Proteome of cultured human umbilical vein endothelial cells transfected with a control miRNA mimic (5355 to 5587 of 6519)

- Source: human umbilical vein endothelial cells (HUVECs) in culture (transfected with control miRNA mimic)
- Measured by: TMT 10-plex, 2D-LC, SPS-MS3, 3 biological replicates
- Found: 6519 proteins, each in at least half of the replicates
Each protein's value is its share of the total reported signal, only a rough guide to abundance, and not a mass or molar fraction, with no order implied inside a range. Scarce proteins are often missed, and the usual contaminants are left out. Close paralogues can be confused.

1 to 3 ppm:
gene	protein
ABCB10	ATP-binding cassette sub-family B member 10, mitochondrial
ACOT11	Acyl-coenzyme A thioesterase 11
ACTR1B	Beta-centractin
ADGRF2P	Putative adhesion G protein-coupled receptor F2P
ADO	2-aminoethanethiol dioxygenase
AFF4	AF4/FMR2 family member 4
AFTPH	Aftiphilin
AGO1	Protein argonaute-1
AGO3	Protein argonaute-3
AKR1C3	Aldo-keto reductase family 1 member C3
AKT3	RAC-gamma serine/threonine-protein kinase
ALAS1	5-aminolevulinate synthase, non-specific, mitochondrial
ALDH1L2	Mitochondrial 10-formyltetrahydrofolate dehydrogenase
AMDHD2	N-acetylglucosamine-6-phosphate deacetylase
ANKRD40	Ankyrin repeat domain-containing protein 40
ANKRD46	Ankyrin repeat domain-containing protein 46
AP5B1	AP-5 complex subunit beta-1
APBB1	Amyloid beta precursor protein binding family B member 1
ARAP1	Arf-GAP with Rho-GAP domain, ANK repeat and PH domain-containing protein 1
ARFRP1	ADP-ribosylation factor-related protein 1
ARHGAP21	Rho GTPase-activating protein 21
ARHGAP31	Rho GTPase-activating protein 31
ARL15	ADP-ribosylation factor-like protein 15
ARMC1	Armadillo repeat-containing protein 1
ASB6	Ankyrin repeat and SOCS box protein 6
ASB9	Ankyrin repeat and SOCS box protein 9
ATF2	Cyclic AMP-dependent transcription factor ATF-2
ATF7	Cyclic AMP-dependent transcription factor ATF-7
ATG2B	Autophagy-related protein 2 homolog B
ATN1	Atrophin-1
ATP7A	Copper-transporting ATPase 1
ATP7B	Copper-transporting ATPase 2
B4GALT5	Beta-1,4-galactosyltransferase 5
BBS4	BBSome complex member BBS4
BCAR3	Breast cancer anti-estrogen resistance protein 3
BLOC1S4	Biogenesis of lysosome-related organelles complex 1 subunit 4
BRD3	Bromodomain-containing protein 3
BRD7	Bromodomain-containing protein 7
BRPF1	Peregrin
BRWD3	Bromodomain and WD repeat-containing protein 3
C1orf198	Uncharacterized protein C1orf198
C2CD5	C2 domain-containing protein 5
CANT1	Soluble calcium-activated nucleotidase 1
CASP2	Caspase-2
CASTOR2	Cytosolic arginine sensor for mTORC1 subunit 2
CBR4	3-oxoacyl-[acyl-carrier-protein] reductase
CCNL1	Cyclin-L1
CDK4	Cyclin-dependent kinase 4
CEP41	Centrosomal protein of 41 kDa
CEP97	Centrosomal protein of 97 kDa
CERS5	Ceramide synthase 5
CETN3	Centrin-3
CFAP97	Cilia- and flagella-associated protein 97
CINP	Cyclin-dependent kinase 2-interacting protein
CKS1B	Cyclin-dependent kinases regulatory subunit 1
CLASRP	CLK4-associating serine/arginine rich protein
COPRS	Coordinator of PRMT5 and differentiation stimulator
COQ7	NADPH-dependent 3-demethoxyubiquinone 3-hydroxylase, mitochondrial
CP	Ceruloplasmin
CREBBP	CREB-binding protein
CSRP2	Cysteine and glycine-rich protein 2
CUEDC2	CUE domain-containing protein 2
CYHR1	Cysteine and histidine-rich protein 1
DDX60L	Probable ATP-dependent RNA helicase DDX60-like
DENND10	DENN domain-containing protein 10
DFFB	DNA fragmentation factor subunit beta
DHRS11	Dehydrogenase/reductase SDR family member 11
DIP2A	Disco-interacting protein 2 homolog A
DIPK2A	Divergent protein kinase domain 2A
DIS3L	DIS3-like exonuclease 1
DMAC2	Distal membrane-arm assembly complex protein 2
DNAH12	Dynein axonemal heavy chain 12
DUSP22	Dual specificity protein phosphatase 22
ELF1	ETS-related transcription factor Elf-1
EPB41L1	Band 4.1-like protein 1
EPG5	Ectopic P granules protein 5 homolog
ESS2	Splicing factor ESS-2 homolog
EVA1A	Protein eva-1 homolog A
FBXO3	F-box only protein 3
FKRP	Ribitol 5-phosphate transferase FKRP
FOXO1	Forkhead box protein O1
FPGT	Fucose-1-phosphate guanylyltransferase
FRA10AC1	Protein FRA10AC1
GAMT	Guanidinoacetate N-methyltransferase
GASK1B	Golgi-associated kinase 1B
GCH1	GTP cyclohydrolase 1
GDE1	Glycerophosphodiester phosphodiesterase 1
GEMIN7	Gem-associated protein 7
GFER	FAD-linked sulfhydryl oxidase ALR
GGCX	Vitamin K-dependent gamma-carboxylase
GIGYF1	GRB10-interacting GYF protein 1
GMNN	Geminin
GORASP1	Golgi reassembly-stacking protein 1
GRK2	Beta-adrenergic receptor kinase 1
GTF2H4	General transcription factor IIH subunit 4
HEATR6	HEAT repeat-containing protein 6
HINT3	Adenosine 5'-monophosphoramidase HINT3
HNMT	Histamine N-methyltransferase
HPS3	BLOC-2 complex member HPS3
HRAS	GTPase HRas
HSPB6	Heat shock protein beta-6
ICA1	Islet cell autoantigen 1
ID1	DNA-binding protein inhibitor ID-1
IKBKE	Inhibitor of nuclear factor kappa-B kinase subunit epsilon
IL12RB2	Interleukin-12 receptor subunit beta-2
IL1RAP	Interleukin-1 receptor accessory protein
INAFM2	Putative transmembrane protein INAFM2
INTS15	Integrator complex subunit 15
ISG20L2	Interferon-stimulated 20 kDa exonuclease-like 2
JMY	Junction-mediating and -regulatory protein
KBTBD2	Kelch repeat and BTB domain-containing protein 2
KCTD21	BTB/POZ domain-containing protein KCTD21
KDELR1	ER lumen protein-retaining receptor 1
KDM4A	Lysine-specific demethylase 4A
KLF16	Krueppel-like factor 16
KLHL13	Kelch-like protein 13
KLHL5	Kelch-like protein 5
KXD1	KxDL motif-containing protein 1
LCLAT1	Lysocardiolipin acyltransferase 1
LGI3	Leucine-rich repeat LGI family member 3
LIN54	Protein lin-54 homolog
LRIG1	Leucine-rich repeats and immunoglobulin-like domains protein 1
LRRC17	Leucine-rich repeat-containing protein 17
LRRC20	Leucine-rich repeat-containing protein 20
MACROD1	ADP-ribose glycohydrolase MACROD1
MAGI1	Membrane-associated guanylate kinase, WW and PDZ domain-containing protein 1
MAPKAPK3	MAP kinase-activated protein kinase 3
ME3	NADP-dependent malic enzyme, mitochondrial
MED11	Mediator of RNA polymerase II transcription subunit 11
MED12	Mediator of RNA polymerase II transcription subunit 12
METTL1	tRNA (guanine-N(7)-)-methyltransferase
MEX3A	RNA-binding protein MEX3A
MFN1	Mitofusin-1
MICB	MHC class I polypeptide-related sequence B
MIER1	Mesoderm induction early response protein 1
MKNK1	MAP kinase-interacting serine/threonine-protein kinase 1
MLST8	Target of rapamycin complex subunit LST8
MMTAG2	Multiple myeloma tumor-associated protein 2
MORC3	MORC family CW-type zinc finger protein 3
MSRB3	Methionine-R-sulfoxide reductase B3
MTCL2	Microtubule cross-linking factor 2
MTIF2	Translation initiation factor IF-2, mitochondrial
N4BP1	NEDD4-binding protein 1
NARS2	Asparaginyl-tRNA synthetase
NCBP2AS2	Protein NCBP2AS2
NLRP1	NACHT, LRR and PYD domains-containing protein 1
NOCT	Nocturnin
NRF1	Nuclear respiratory factor 1
NUBPL	Iron-sulfur cluster transfer protein NUBPL
ODAD3	Outer dynein arm-docking complex subunit 3
PALS1	Protein PALS1
PAM	Peptidyl-glycine alpha-amidating monooxygenase
PAM16	Mitochondrial import inner membrane translocase subunit TIM16
PCDH7	Protocadherin-7
PCMTD1	Protein-L-isoaspartate O-methyltransferase domain-containing protein 1
PCYOX1L	Prenylcysteine oxidase 1-like
PDE4DIP	Myomegalin
PJA2	E3 ubiquitin-protein ligase Praja-2
PKP2	Plakophilin-2
PLCD1	1-phosphatidylinositol 4,5-bisphosphate phosphodiesterase delta-1
PLEKHO1	Pleckstrin homology domain-containing family O member 1
PLS1	Plastin-1
POLD3	DNA polymerase delta subunit 3
PPP3CB	Serine/threonine-protein phosphatase 2B catalytic subunit beta isoform
PRDM16	Histone-lysine N-methyltransferase PRDM16
PRKAG2	5'-AMP-activated protein kinase subunit gamma-2
PRKD1	Serine/threonine-protein kinase D1
PRMT9	Protein arginine N-methyltransferase 9
PSMB10	Proteasome subunit beta type-10
PTP4A1	Protein tyrosine phosphatase type IVA 1
PUS3	tRNA pseudouridine(38/39) synthase
PXDC1	PX domain-containing protein 1
PYROXD1	Pyridine nucleotide-disulfide oxidoreductase domain-containing protein 1
RAB30	Ras-related protein Rab-30
RAB34	Ras-related protein Rab-34
RBFOX2	RNA binding protein fox-1 homolog 2
RBMS1	RNA-binding motif, single-stranded-interacting protein 1
RCC1L	RCC1-like G exchanging factor-like protein
RIOK1	Serine/threonine-protein kinase RIO1
RNF123	E3 ubiquitin-protein ligase RNF123
RNF170	E3 ubiquitin-protein ligase RNF170
RPGR	X-linked retinitis pigmentosa GTPase regulator
RPS6KA5	Ribosomal protein S6 kinase alpha-5
RUSF1	RUS family member 1
SAMSN1	SAM domain-containing protein SAMSN-1
SEMA6B	Semaphorin-6B
SH3RF1	E3 ubiquitin-protein ligase SH3RF1
SLC19A1	Reduced folate transporter
SLC25A32	Solute carrier family 25 member 32
SLX9	Ribosome biogenesis protein SLX9 homolog
SNX33	Sorting nexin-33
SOX3	Transcription factor SOX-3
SPATA7	Spermatogenesis-associated protein 7
SPRYD7	SPRY domain-containing protein 7
SPTY2D1	Protein SPT2 homolog
SS18L1	Calcium-responsive transactivator
SSH2	Protein phosphatase Slingshot homolog 2
SSH3	Protein phosphatase Slingshot homolog 3
ST3GAL6	Type 2 lactosamine alpha-2,3-sialyltransferase
SUPT20H	Transcription factor SPT20 homolog
TBC1D20	TBC1 domain family member 20
TBCK	TBC domain-containing protein kinase-like protein
TCEAL3	Transcription elongation factor A protein-like 3
TEP1	Telomerase protein component 1
THAP12	52 kDa repressor of the inhibitor of the protein kinase
THEM4	Acyl-coenzyme A thioesterase THEM4
THNSL1	Threonine synthase-like 1
TIMM17B	Mitochondrial import inner membrane translocase subunit Tim17-B
TMEM120A	Transmembrane protein 120A
TMEM179B	Transmembrane protein 179B
TMEM201	Transmembrane protein 201
TMEM222	Transmembrane protein 222
TMEM9	Proton-transporting V-type ATPase complex assembly regulator TMEM9
TRIM44	Tripartite motif-containing protein 44
TRIM65	E3 ubiquitin-protein ligase TRIM65
TRMT10A	tRNA methyltransferase 10 homolog A
TRUB1	Pseudouridylate synthase TRUB1
TSPAN8	Tetraspanin-8
TSPAN9	Tetraspanin-9
TUBA8	Tubulin alpha-8 chain
TUSC3	Dolichyl-diphosphooligosaccharide--protein glycosyltransferase subunit TUSC3
TWSG1	Twisted gastrulation protein homolog 1
TYW3	tRNA wybutosine-synthesizing protein 3 homolog
VCAM1	Vascular cell adhesion protein 1
WDR20	WD repeat-containing protein 20
WDR7	WD repeat-containing protein 7
WDR70	WD repeat-containing protein 70
WDR81	WD repeat-containing protein 81
YEATS4	YEATS domain-containing protein 4
YIF1A	Protein YIF1A
ZNF280D	Zinc finger protein 280D
ZNF701	Zinc finger protein 701
ZNF800	Zinc finger protein 800